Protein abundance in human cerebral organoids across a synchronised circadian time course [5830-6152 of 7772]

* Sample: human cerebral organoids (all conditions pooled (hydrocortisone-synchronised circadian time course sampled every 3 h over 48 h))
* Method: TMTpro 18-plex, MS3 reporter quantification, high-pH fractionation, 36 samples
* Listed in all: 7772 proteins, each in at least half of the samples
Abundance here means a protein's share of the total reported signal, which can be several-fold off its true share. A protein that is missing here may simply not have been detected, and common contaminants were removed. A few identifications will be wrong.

Consortin (CNST) [Q6PJW8]: 5.1 ppm; DNA polymerase alpha catalytic subunit (POLA1) [P09884]: 5.1 ppm; WW domain binding protein 1-like (WBP1L) [Q9NX94]: 5.1 ppm; ATPase family AAA domain-containing protein 2B (ATAD2B) [Q9ULI0]: 5.1 ppm; TELO2-interacting protein 1 homolog (TTI1) [O43156]: 5.1 ppm; Diacylglycerol kinase zeta (DGKZ) [Q13574]: 5.1 ppm; Zinc transporter ZIP12 (SLC39A12) [Q504Y0]: 5.1 ppm; Anoctamin-8 (ANO8) [Q9HCE9]: 5.1 ppm; Large ribosomal subunit protein uL30m (MRPL30) [Q8TCC3]: 5.1 ppm; RCC1 and BTB domain-containing protein 2 (RCBTB2) [O95199]: 5.1 ppm; Rap1 GTPase-activating protein 2 (RAP1GAP2) [Q684P5]: 5.1 ppm; Intraflagellar transport protein 46 homolog (IFT46) [Q9NQC8]: 5.1 ppm; Integrator complex subunit 5 (INTS5) [Q6P9B9]: 5.1 ppm; Proline-rich transmembrane protein 2 (PRRT2) [Q7Z6L0]: 5 ppm; RNA polymerase II subunit A C-terminal domain phosphatase (CTDP1) [Q9Y5B0]: 5 ppm; Tapasin (TAPBP) [O15533]: 5 ppm; Noggin (NOG) [Q13253]: 5 ppm; Novel acetylcholine receptor chaperone (TMEM35A) [Q53FP2]: 5 ppm; SH2 domain-containing protein 3C (SH2D3C) [Q8N5H7]: 5 ppm; Rab9 effector protein with kelch motifs (RABEPK) [Q7Z6M1]: 5 ppm; WD repeat domain phosphoinositide-interacting protein 1 (WIPI1) [Q5MNZ9]: 5 ppm; Cytoglobin (CYGB) [Q8WWM9]: 5 ppm; E3 ubiquitin-protein ligase RNF181 (RNF181) [Q9P0P0]: 5 ppm; Low-density lipoprotein receptor-related protein 4 (LRP4) [O75096]: 5 ppm; Dehydrogenase/reductase SDR family member 7B (DHRS7B) [Q6IAN0]: 5 ppm.
NLR family member X1 (NLRX1) [Q86UT6]: 5 ppm; 3',5'-cyclic-AMP phosphodiesterase 4B (PDE4B) [Q07343]: 5 ppm; Rho guanine nucleotide exchange factor 40 (ARHGEF40) [Q8TER5]: 5 ppm; Programmed cell death protein 2-like (PDCD2L) [Q9BRP1]: 5 ppm; 2-oxoglutarate and iron-dependent oxygenase domain-containing protein 3 (OGFOD3) [Q6PK18]: 5 ppm; Importin subunit alpha-6 (KPNA5) [O15131]: 5 ppm; cAMP and cAMP-inhibited cGMP 3',5'-cyclic phosphodiesterase 10A (PDE10A) [Q9Y233]: 5 ppm; Protein kintoun (DNAAF2) [Q9NVR5]: 5 ppm; mRNA-decapping enzyme 1B (DCP1B) [Q8IZD4]: 5 ppm; Adhesion G-protein coupled receptor V1 (ADGRV1) [Q8WXG9]: 4.9 ppm; DNA-directed RNA polymerase III subunit RPC6 (POLR3F) [Q9H1D9]: 4.9 ppm; Mitochondrial amidoxime-reducing component 1 (MTARC1) [Q5VT66]: 4.9 ppm; Mediator of RNA polymerase II transcription subunit 20 (MED20) [Q9H944]: 4.9 ppm; Homeobox protein SIX3 (SIX3) [O95343]: 4.9 ppm; DnaJ homolog subfamily C member 12 (DNAJC12) [Q9UKB3]: 4.9 ppm; Zinc finger FYVE domain-containing protein 9 (ZFYVE9) [O95405]: 4.9 ppm; NFX1-type zinc finger-containing protein 1 (ZNFX1) [Q9P2E3]: 4.9 ppm; Cingulin (CGN) [Q9P2M7]: 4.9 ppm; Insulin receptor substrate 1 (IRS1) [P35568]: 4.9 ppm; Very long chain fatty acid elongase 4 (ELOVL4) [Q9GZR5]: 4.9 ppm; Coiled-coil domain-containing protein 85C (CCDC85C) [A6NKD9]: 4.9 ppm; Nucleolus and neural progenitor protein (NEPRO) [Q6NW34]: 4.9 ppm; Phosphatidylinositol 3,4,5-trisphosphate-dependent Rac exchanger 2 protein (PREX2) [Q70Z35]: 4.9 ppm, detected in 18 of 36; Zinc finger protein 143 (ZNF143) [P52747]: 4.9 ppm; Vacuolar protein sorting-associated protein 37D (VPS37D) [Q86XT2]: 4.9 ppm.
Delta-sarcoglycan (SGCD) [Q92629]: 4.9 ppm; Vascular cell adhesion protein 1 (VCAM1) [P19320]: 4.8 ppm; ARL14 effector protein (ARL14EP) [Q8N8R7]: 4.8 ppm; BRD4-interacting chromatin-remodeling complex-associated protein (BICRA) [Q9NZM4]: 4.8 ppm; Spatacsin (SPG11) [Q96JI7]: 4.8 ppm; Antigen peptide transporter 2 (TAP2) [Q03519]: 4.8 ppm; Leucine-rich repeat transmembrane protein FLRT2 (FLRT2) [O43155]: 4.8 ppm; ETS domain-containing transcription factor ERF (ERF) [P50548]: 4.8 ppm, detected in 18 of 36; Coiled-coil domain-containing protein 8 (CCDC8) [Q9H0W5]: 4.8 ppm; Kanadaptin (SLC4A1AP) [Q9BWU0]: 4.8 ppm; Ankyrin repeat domain-containing protein 45 (ANKRD45) [Q5TZF3]: 4.8 ppm; Dynein axonemal light chain 1 (DNAL1) [Q4LDG9]: 4.8 ppm, detected in 18 of 36; General transcription factor IIE subunit 1 (GTF2E1) [P29083]: 4.8 ppm, detected in 18 of 36; Aldo-keto reductase family 1 member D1 (AKR1D1) [P51857]: 4.8 ppm; Large ribosomal subunit protein bL17m (MRPL17) [Q9NRX2]: 4.8 ppm; LYR motif-containing protein 1 (LYRM1) [O43325]: 4.8 ppm; rRNA N(6)-adenosine-methyltransferase METTL5 (METTL5) [Q9NRN9]: 4.8 ppm; Inactive dipeptidyl peptidase 10 (DPP10) [Q8N608]: 4.8 ppm; Deubiquitinase OTUD6B (OTUD6B) [Q8N6M0]: 4.8 ppm; Zinc finger protein 37 homolog (ZFP37) [Q9Y6Q3]: 4.8 ppm; Semaphorin-5B (SEMA5B) [Q9P283]: 4.8 ppm; Serine protease HTRA3 (HTRA3) [P83110]: 4.8 ppm; Centrosomal protein of 97 kDa (CEP97) [Q8IW35]: 4.7 ppm; Arginine-glutamic acid dipeptide repeats protein (RERE) [Q9P2R6]: 4.7 ppm; G patch domain-containing protein 1 (GPATCH1) [Q9BRR8]: 4.7 ppm.
Serine/Arginine-related protein 53 (RSRC1) [Q96IZ7]: 4.7 ppm; ESF1 homolog (ESF1) [Q9H501]: 4.7 ppm; V-type proton ATPase subunit F (ATP6V1F) [Q16864]: 4.7 ppm; Glutamyl-tRNA(Gln) amidotransferase subunit B, mitochondrial (GATB) [O75879]: 4.7 ppm; WD repeat and FYVE domain-containing protein 3 (WDFY3) [Q8IZQ1]: 4.7 ppm; B9 domain-containing protein 2 (B9D2) [Q9BPU9]: 4.7 ppm; Deoxyuridine 5'-triphosphate nucleotidohydrolase, mitochondrial (DUT) [P33316]: 4.7 ppm; EF-hand calcium-binding domain-containing protein 7 (EFCAB7) [A8K855]: 4.7 ppm; Nondiscriminating glutamyl-tRNA synthetase EARS2, mitochondrial (EARS2) [Q5JPH6]: 4.7 ppm, detected in 18 of 36; Mortality factor 4-like protein 2 (MORF4L2) [Q15014]: 4.7 ppm; Angiomotin (AMOT) [Q4VCS5]: 4.7 ppm; Caveolae-associated protein 1 (CAVIN1) [Q6NZI2]: 4.7 ppm; Phosphorylated adapter RNA export protein (PHAX) [Q9H814]: 4.7 ppm; Stathmin-3 (STMN3) [Q9NZ72]: 4.6 ppm; Tight junction protein 2 (TJP2) [Q9UDY2]: 4.6 ppm; Plasma membrane ascorbate-dependent reductase CYBRD1 (CYBRD1) [Q53TN4]: 4.6 ppm; Serine/threonine-protein kinase TAO2 (TAOK2) [Q9UL54]: 4.6 ppm; Nucleoside diphosphate kinase 6 (NME6) [O75414]: 4.6 ppm; GPN-loop GTPase 1 (GPN1) [Q9HCN4]: 4.6 ppm; Small integral membrane protein 13 (SMIM13) [P0DJ93]: 4.6 ppm; Eukaryotic translation initiation factor 4E type 3 (EIF4E3) [Q8N5X7]: 4.6 ppm; Calcineurin subunit B type 1 (PPP3R1) [P63098]: 4.6 ppm; Trafficking kinesin-binding protein 1 (TRAK1) [Q9UPV9]: 4.6 ppm; GPI ethanolamine phosphate transferase 3, catalytic subunit (PIGO) [Q8TEQ8]: 4.6 ppm; Ephrin type-A receptor 3 (EPHA3) [P29320]: 4.6 ppm.
ASNSD1 upstream open reading frame protein (ASDURF) [L0R819]: 4.6 ppm, detected in 18 of 36; NAD(P)H oxidoreductase RTN4IP1, mitochondrial (RTN4IP1) [Q8WWV3]: 4.6 ppm; BOS complex subunit NOMO1 (NOMO1) [Q15155]: 4.6 ppm; Tyrosine-protein phosphatase non-receptor type 13 (PTPN13) [Q12923]: 4.6 ppm; Methenyltetrahydrofolate synthase domain-containing protein (MTHFSD) [Q2M296]: 4.6 ppm; Protein CUSTOS (CUSTOS) [Q96C57]: 4.6 ppm; MAP/microtubule affinity-regulating kinase 4 (MARK4) [Q96L34]: 4.6 ppm, detected in 18 of 36; Anaphase-promoting complex subunit 2 (ANAPC2) [Q9UJX6]: 4.6 ppm; Tigger transposable element-derived protein 1 (TIGD1) [Q96MW7]: 4.6 ppm; Rho guanine nucleotide exchange factor 9 (ARHGEF9) [O43307]: 4.6 ppm; DNA-directed RNA polymerase II subunit GRINL1A (POLR2M) [P0CAP2]: 4.6 ppm; Kinesin-like protein KIF11 (KIF11) [P52732]: 4.6 ppm; NAD-dependent protein deacetylase sirtuin-1 (SIRT1) [Q96EB6]: 4.5 ppm; Zinc finger and BTB domain-containing protein 21 (ZBTB21) [Q9ULJ3]: 4.5 ppm; DnaJ homolog subfamily B member 12 (DNAJB12) [Q9NXW2]: 4.5 ppm; Elongator complex protein 5 (ELP5) [Q8TE02]: 4.5 ppm; cAMP-dependent protein kinase catalytic subunit PRKX (PRKX/PRKY) [P51817]: 4.5 ppm; Probable JmjC domain-containing histone demethylation protein 2C (JMJD1C) [Q15652]: 4.5 ppm; Protein DOP1B (DOP1B) [Q9Y3R5]: 4.5 ppm; Nonsense-mediated mRNA decay factor SMG5 (SMG5) [Q9UPR3]: 4.5 ppm; Collagen alpha-1(XXVI) chain (COL26A1) [Q96A83]: 4.5 ppm; mRNA-capping enzyme (RNGTT) [O60942]: 4.5 ppm; NCK-interacting protein with SH3 domain (NCKIPSD) [Q9NZQ3]: 4.5 ppm; Sodium/hydrogen exchanger 9B2 (SLC9B2) [Q86UD5]: 4.5 ppm; F-box only protein 42 (FBXO42) [Q6P3S6]: 4.5 ppm.
Phosducin-like protein 3 (PDCL3) [Q9H2J4]: 4.5 ppm, detected in 18 of 36; Sperm-associated antigen 1 (SPAG1) [Q07617]: 4.5 ppm; TP53-regulated inhibitor of apoptosis 1 (TRIAP1) [O43715]: 4.5 ppm; MAM domain-containing glycosylphosphatidylinositol anchor protein 2 (MDGA2) [Q7Z553]: 4.4 ppm; 85/88 kDa calcium-independent phospholipase A2 (PLA2G6) [O60733]: 4.4 ppm; Discoidin, CUB and LCCL domain-containing protein 2 (DCBLD2) [Q96PD2]: 4.4 ppm; Choline transporter-like protein 1 (SLC44A1) [Q8WWI5]: 4.4 ppm; Protein IMPACT (IMPACT) [Q9P2X3]: 4.4 ppm; Transmembrane protein 120A (TMEM120A) [Q9BXJ8]: 4.4 ppm; Serine/arginine-rich splicing factor 8 (SRSF8) [Q9BRL6]: 4.4 ppm; E3 SUMO-protein ligase ZNF451 (ZNF451) [Q9Y4E5]: 4.4 ppm; Nuclear factor related to kappa-B-binding protein (NFRKB) [Q6P4R8]: 4.4 ppm; Mediator of RNA polymerase II transcription subunit 6 (MED6) [O75586]: 4.4 ppm; RWD domain-containing protein 4 (RWDD4) [Q6NW29]: 4.4 ppm, detected in 18 of 36; BCL11 transcription factor A (BCL11A) [Q9H165]: 4.4 ppm; Histone chaperone ASF1A (ASF1A/ASF1B) [Q9Y294]: 4.4 ppm; Leukocyte cell-derived chemotaxin 1 (CNMD) [O75829]: 4.4 ppm, detected in 35 of 36; Lipolysis-stimulated lipoprotein receptor (LSR) [Q86X29]: 4.4 ppm; Zinc finger protein 281 (ZNF281) [Q9Y2X9]: 4.4 ppm; Forkhead box protein G1 (FOXG1) [P55316]: 4.4 ppm; Ubiquitin-associated protein 2 (UBAP2) [Q5T6F2]: 4.4 ppm; Prominin-1 (PROM1) [O43490]: 4.4 ppm; E3 ubiquitin-protein ligase TRIM65 (TRIM65) [Q6PJ69]: 4.4 ppm; ERC protein 2 (ERC2) [O15083]: 4.4 ppm; Choline-phosphate cytidylyltransferase B (PCYT1B) [Q9Y5K3]: 4.4 ppm.
Phosphoglycerate mutase 2 (PGAM2) [P15259]: 4.4 ppm; Guanine nucleotide-binding protein-like 3-like protein (GNL3L) [Q9NVN8]: 4.4 ppm; F-box/SPRY domain-containing protein 1 (FBXO45) [P0C2W1]: 4.3 ppm; DNA-directed RNA polymerase I subunit RPA34 (POLR1G) [O15446]: 4.3 ppm; Myelin proteolipid protein (PLP1) [P60201]: 4.3 ppm; Centrosomal protein of 44 kDa (CEP44) [Q9C0F1]: 4.3 ppm; Pro-MCH (PMCH) [P20382]: 4.3 ppm; Torsin-1A-interacting protein 2 (TOR1AIP2) [Q8NFQ8]: 4.3 ppm; Protein capicua homolog (CIC) [Q96RK0]: 4.3 ppm; Connector enhancer of kinase suppressor of ras 2 (CNKSR2) [Q8WXI2]: 4.3 ppm; Solute carrier family 12 member 5 (SLC12A5) [Q9H2X9]: 4.3 ppm; WD repeat domain phosphoinositide-interacting protein 4 (WDR45) [Q9Y484]: 4.3 ppm; Tetratricopeptide repeat protein 33 (TTC33) [Q6PID6]: 4.3 ppm; PAS domain-containing serine/threonine-protein kinase (PASK) [Q96RG2]: 4.3 ppm; MFS-type transporter SLC18B1 (SLC18B1) [Q6NT16]: 4.3 ppm; Growth factor receptor-bound protein 10 (GRB10) [Q13322]: 4.3 ppm; E3 SUMO-protein ligase CBX4 (CBX4) [O00257]: 4.3 ppm; Breast cancer metastasis-suppressor 1-like protein (BRMS1L) [Q5PSV4]: 4.3 ppm; AFG2-interacting ribosome maturation factor (AIRIM) [Q9NX04]: 4.3 ppm; Centrosomal protein of 290 kDa (CEP290) [O15078]: 4.3 ppm; Atrophin-1 (ATN1) [P54259]: 4.3 ppm, detected in 18 of 36; IQ calmodulin-binding motif-containing protein 1 (IQCB1) [Q15051]: 4.3 ppm; Ubiquitin carboxyl-terminal hydrolase 46 (USP46) [P62068]: 4.3 ppm; tRNA-dihydrouridine(16/17) synthase [NAD(P)(+)]-like (DUS1L) [Q6P1R4]: 4.3 ppm; Serine/threonine-protein kinase Nek1 (NEK1) [Q96PY6]: 4.3 ppm.
B-cell CLL/lymphoma 9 protein (BCL9) [O00512]: 4.3 ppm; Heparan sulfate glucosamine 3-O-sulfotransferase 3B1 (HS3ST3B1/HS3ST3A1) [Q9Y662]: 4.3 ppm; Protein MAK16 homolog (MAK16) [Q9BXY0]: 4.2 ppm; Iron-sulfur cluster co-chaperone protein HscB (HSCB) [Q8IWL3]: 4.2 ppm; Integrator complex subunit 7 (INTS7) [Q9NVH2]: 4.2 ppm; ATP synthase mitochondrial F1 complex assembly factor 1 (ATPAF1) [Q5TC12]: 4.2 ppm; Sialidase-1 (NEU1) [Q99519]: 4.2 ppm; Nuclear factor NF-kappa-B p100 subunit (NFKB2) [Q00653]: 4.2 ppm; Guanine nucleotide exchange factor MSS4 (RABIF) [P47224]: 4.2 ppm; Growth arrest-specific protein 1 (GAS1) [P54826]: 4.2 ppm; Translation initiation factor eIF2 assembly protein (CDC123) [O75794]: 4.2 ppm; Protein argonaute-4 (AGO4) [Q9HCK5]: 4.2 ppm; 5,6-dihydroxyindole-2-carboxylic acid oxidase (TYRP1) [P17643]: 4.2 ppm; Nucleolar protein 4 (NOL4) [O94818]: 4.2 ppm; Centrin-3 (CETN3) [O15182]: 4.2 ppm; Syntaxin-binding protein 6 (STXBP6) [Q8NFX7]: 4.2 ppm; Nuclear cap-binding protein subunit 2 (NCBP2) [P52298]: 4.2 ppm; Transcription factor Sp3 (SP3) [Q02447]: 4.2 ppm; Sorting nexin-13 (SNX13) [Q9Y5W8]: 4.2 ppm; Transmembrane protein 115 (TMEM115) [Q12893]: 4.2 ppm; Elongator complex protein 6 (ELP6) [Q0PNE2]: 4.2 ppm; Syntaxin-8 (STX8) [Q9UNK0]: 4.2 ppm; Oxysterol-binding protein-related protein 5 (OSBPL5) [Q9H0X9]: 4.2 ppm; ATP-dependent RNA helicase DDX55 (DDX55) [Q8NHQ9]: 4.2 ppm; BUD13 homolog (BUD13) [Q9BRD0]: 4.2 ppm.
Protein prune homolog 2 (PRUNE2) [Q8WUY3]: 4.1 ppm; UDP-N-acetylglucosamine--dolichyl-phosphate N-acetylglucosaminephosphotransferase (DPAGT1) [Q9H3H5]: 4.1 ppm; Chromatin-remodeling ATPase INO80 (INO80) [Q9ULG1]: 4.1 ppm; SH2B adapter protein 1 (SH2B1) [Q9NRF2]: 4.1 ppm; Protein FAM76B (FAM76B) [Q5HYJ3]: 4.1 ppm; Leucine-rich repeats and immunoglobulin-like domains protein 2 (LRIG2) [O94898]: 4.1 ppm; SAM and SH3 domain-containing protein 1 (SASH1) [O94885]: 4.1 ppm; tRNA 2'-phosphotransferase 1 (TRPT1) [Q86TN4]: 4.1 ppm; U5 small nuclear ribonucleoprotein TSSC4 (TSSC4) [Q9Y5U2]: 4.1 ppm; Dual specificity protein kinase CLK1 (CLK1) [P49759]: 4.1 ppm; Putative E3 ubiquitin-protein ligase UBR7 (UBR7) [Q8N806]: 4.1 ppm; Bone marrow stromal antigen 2 (BST2) [Q10589]: 4.1 ppm; Histone-lysine N-methyltransferase EZH2 (EZH2) [Q15910]: 4.1 ppm; Vesicle-associated membrane protein 4 (VAMP4) [O75379]: 4.1 ppm; Rhomboid domain-containing protein 3 (RHBDD3) [Q9Y3P4]: 4.1 ppm; Ectopic P granules protein 5 homolog (EPG5) [Q9HCE0]: 4.1 ppm; Carbohydrate sulfotransferase 3 (CHST3) [Q7LGC8]: 4.1 ppm; Acyl-coenzyme A diphosphatase NUDT19 (NUDT19) [A8MXV4]: 4.1 ppm; Tyrosine-protein phosphatase non-receptor type 2 (PTPN2) [P17706]: 4.1 ppm; Eukaryotic translation initiation factor 4E-binding protein 2 (EIF4EBP2) [Q13542]: 4.1 ppm; Palmitoyltransferase ZDHHC9 (ZDHHC9) [Q9Y397]: 4.1 ppm; Coiled-coil domain-containing protein 117 (CCDC117) [Q8IWD4]: 4.1 ppm; Cullin-9 (CUL9) [Q8IWT3]: 4.1 ppm; Splicing regulator SDE2 (SDE2) [Q6IQ49]: 4.1 ppm; WASH complex subunit 3 (WASHC3) [Q9Y3C0]: 4.1 ppm.
Tight junction-associated protein 1 (TJAP1) [Q5JTD0]: 4.1 ppm; EEF1A lysine methyltransferase 2 (EEF1AKMT2) [Q5JPI9]: 4.1 ppm; Nuclear valosin-containing protein-like (NVL) [O15381]: 4.1 ppm; Dedicator of cytokinesis protein 6 (DOCK6) [Q96HP0]: 4 ppm; Transmembrane protein 192 (TMEM192) [Q8IY95]: 4 ppm; Progesterone-induced-blocking factor 1 (PIBF1) [Q8WXW3]: 4 ppm; Protein strawberry notch homolog 1 (SBNO1) [A3KN83]: 4 ppm; Uracil-DNA glycosylase (UNG) [P13051]: 4 ppm; Inhibitor of growth protein 1 (ING1) [Q9UK53]: 4 ppm; Betaine--homocysteine S-methyltransferase 1 (BHMT) [Q93088]: 4 ppm; HEAT repeat-containing protein 6 (HEATR6) [Q6AI08]: 4 ppm; Protein FAM168A (FAM168A) [Q92567]: 4 ppm; Phenylalanine--tRNA ligase, mitochondrial (FARS2) [O95363]: 4 ppm; Tigger transposable element-derived protein 2 (TIGD2) [Q4W5G0]: 4 ppm; Protein SPT2 homolog (SPTY2D1) [Q68D10]: 4 ppm; LON peptidase N-terminal domain and RING finger protein 2 (LONRF2) [Q1L5Z9]: 4 ppm; Non-structural maintenance of chromosomes element 1 homolog (NSMCE1) [Q8WV22]: 4 ppm; Dual specificity calcium/calmodulin-dependent 3',5'-cyclic nucleotide phosphodiesterase 1B (PDE1B) [Q01064]: 4 ppm; Protein O-mannosyl-transferase TMEM260 (TMEM260) [Q9NX78]: 4 ppm; HLA class I histocompatibility antigen, B alpha chain (HLA-B) [P01889]: 4 ppm; GH3 domain-containing protein (GHDC) [Q8N2G8]: 4 ppm; Phytanoyl-CoA dioxygenase, peroxisomal (PHYH) [O14832]: 4 ppm, detected in 18 of 36; Cytochrome P450 20A1 (CYP20A1) [Q6UW02]: 4 ppm; Docking protein 1 (DOK1) [Q99704]: 4 ppm; Receptor-binding cancer antigen expressed on SiSo cells (EBAG9) [O00559]: 4 ppm.
Mediator of RNA polymerase II transcription subunit 30 (MED30) [Q96HR3]: 4 ppm; TBC1 domain family member 8B (TBC1D8B) [Q0IIM8]: 4 ppm; 3'-5' exoribonuclease 1 (ERI1) [Q8IV48]: 4 ppm; Sphingosine 1-phosphate receptor 1 (S1PR1) [P21453]: 3.9 ppm, detected in 18 of 36; DNA polymerase epsilon subunit 3 (POLE3) [Q9NRF9]: 3.9 ppm, detected in 18 of 36; Ecotropic viral integration site 5 protein homolog (EVI5) [O60447]: 3.9 ppm; tRNA-splicing endonuclease subunit Sen34 (TSEN34) [Q9BSV6]: 3.9 ppm; Ras GTPase-activating protein 2 (RASA2) [Q15283]: 3.9 ppm; 3'-5' RNA nuclease TATDN2 (TATDN2) [Q93075]: 3.9 ppm, detected in 18 of 36; Lebercilin (LCA5) [Q86VQ0]: 3.9 ppm; Ras-related protein Rab-31 (RAB31) [Q13636]: 3.9 ppm, detected in 18 of 36; A disintegrin and metalloproteinase with thrombospondin motifs 17 (ADAMTS17) [Q8TE56]: 3.9 ppm; Iron-sulfur cluster transfer protein NUBPL (NUBPL) [Q8TB37]: 3.9 ppm; Polyhomeotic-like protein 3 (PHC3) [Q8NDX5]: 3.9 ppm; Angiopoietin-related protein 2 (ANGPTL2) [Q9UKU9]: 3.9 ppm; Mitochondrial dynamics protein MIEF1 (MIEF1) [Q9NQG6]: 3.9 ppm; Alpha- and gamma-adaptin-binding protein p34 (AAGAB) [Q6PD74]: 3.9 ppm; Transcriptional repressor NF-X1 (NFX1) [Q12986]: 3.9 ppm; OTU domain-containing protein 3 (OTUD3) [Q5T2D3]: 3.9 ppm; PH and SEC7 domain-containing protein 1 (PSD) [A5PKW4]: 3.9 ppm; E3 ubiquitin-protein ligase MIB2 (MIB2) [Q96AX9]: 3.9 ppm; Tyrosine-protein phosphatase non-receptor type substrate 1 (SIRPA/SIRPB1) [P78324]: 3.9 ppm; Sulfhydryl oxidase 1 (QSOX1) [O00391]: 3.9 ppm, detected in 18 of 36; Mitochondrial import receptor subunit TOM7 homolog (TOMM7) [Q9P0U1]: 3.9 ppm; AP-3 complex subunit sigma-2 (AP3S2) [P59780]: 3.9 ppm.
bMERB domain-containing protein 1 (BMERB1) [Q96MC5]: 3.8 ppm; Mitogen-activated protein kinase 9 (MAPK9) [P45984]: 3.8 ppm, detected in 28 of 36; Phosphorylase b kinase regulatory subunit alpha, skeletal muscle isoform (PHKA1) [P46020]: 3.8 ppm; Phosphatidate phosphatase LPIN2 (LPIN2) [Q92539]: 3.8 ppm; Diacylglycerol kinase alpha (DGKA) [P23743]: 3.8 ppm; Nuclear factor of activated T-cells, cytoplasmic 2 (NFATC2) [Q13469]: 3.8 ppm; Serine/threonine-protein kinase A-Raf (ARAF) [P10398]: 3.8 ppm; Cytoplasmic dynein 2 intermediate chain 1 (DYNC2I1) [Q8WVS4]: 3.8 ppm; F-box only protein 6 (FBXO6) [Q9NRD1]: 3.8 ppm; Divergent protein kinase domain 1B (DIPK1B) [Q5VUD6]: 3.8 ppm; Phosphatidylinositol 4,5-bisphosphate 3-kinase catalytic subunit alpha isoform (PIK3CA) [P42336]: 3.8 ppm; Transcription initiation factor IIA subunit 1 (GTF2A1) [P52655]: 3.8 ppm, detected in 18 of 36; MOB kinase activator 3B (MOB3B) [Q86TA1]: 3.8 ppm, detected in 18 of 36; S-phase kinase-associated protein 2 (SKP2) [Q13309]: 3.8 ppm; Vesicular glutamate transporter 3 (SLC17A8) [Q8NDX2]: 3.8 ppm; Checkpoint protein HUS1 (HUS1) [O60921]: 3.8 ppm, detected in 34 of 36; PR domain zinc finger protein 2 (PRDM2) [Q13029]: 3.8 ppm; FAD-linked sulfhydryl oxidase ALR (GFER) [P55789]: 3.8 ppm; Ras-related protein R-Ras (RRAS) [P10301]: 3.8 ppm; Long-chain fatty acid transport protein 2 (SLC27A2) [O14975]: 3.8 ppm; Holocytochrome c-type synthase (HCCS) [P53701]: 3.8 ppm; Ras-related protein Rab-36 (RAB36) [O95755]: 3.8 ppm; Transcription factor SOX-3 (SOX3) [P41225]: 3.8 ppm; Dystrophia myotonica WD repeat-containing protein (DMWD) [Q09019]: 3.8 ppm; Low-density lipoprotein receptor (LDLR) [P01130]: 3.8 ppm, detected in 18 of 36.
Solute carrier family 2, facilitated glucose transporter member 8 (SLC2A8) [Q9NY64]: 3.8 ppm; HAUS augmin-like complex subunit 7 (HAUS7) [Q99871]: 3.8 ppm; ADP-ribosylation factor-like protein 5B (ARL5B) [Q96KC2]: 3.8 ppm; Growth arrest-specific protein 6 (GAS6) [Q14393]: 3.8 ppm; Mitochondrial import inner membrane translocase subunit Tim8 A (TIMM8A) [O60220]: 3.8 ppm; tRNA pseudouridine(38/39) synthase (PUS3) [Q9BZE2]: 3.8 ppm; Protocadherin-23 (DCHS2) [Q6V1P9]: 3.7 ppm; Synaptotagmin-17 (SYT17) [Q9BSW7]: 3.7 ppm; POU domain, class 2, transcription factor 1 (POU2F1/POU2F3) [P14859]: 3.7 ppm, detected in 18 of 36; Arylsulfatase K (ARSK) [Q6UWY0]: 3.7 ppm, detected in 18 of 36; COMM domain-containing protein 10 (COMMD10) [Q9Y6G5]: 3.7 ppm, detected in 18 of 36; Zinc finger SWIM domain-containing protein 8 (ZSWIM8) [A7E2V4]: 3.7 ppm; Retinoic acid receptor RXR-alpha (RXRA) [P19793]: 3.7 ppm; Ubiquitin carboxyl-terminal hydrolase MINDY-2 (MINDY2) [Q8NBR6]: 3.7 ppm; Polyhomeotic-like protein 1 (PHC1) [P78364]: 3.7 ppm; Regulator of G-protein signaling 7 (RGS7) [P49802]: 3.7 ppm, detected in 18 of 36; BTB/POZ domain-containing protein KCTD16 (KCTD16) [Q68DU8]: 3.7 ppm; Glutamate receptor ionotropic, kainate 2 (GRIK2) [Q13002]: 3.7 ppm; Myelin transcription factor 1 (MYT1) [Q01538]: 3.7 ppm; Plasma protease C1 inhibitor (SERPING1) [P05155]: 3.7 ppm; Protein arginine N-methyltransferase 7 (PRMT7) [Q9NVM4]: 3.7 ppm; TRAF3-interacting protein 1 (TRAF3IP1) [Q8TDR0]: 3.7 ppm; E3 ubiquitin-protein ligase TRAF7 (TRAF7) [Q6Q0C0]: 3.7 ppm.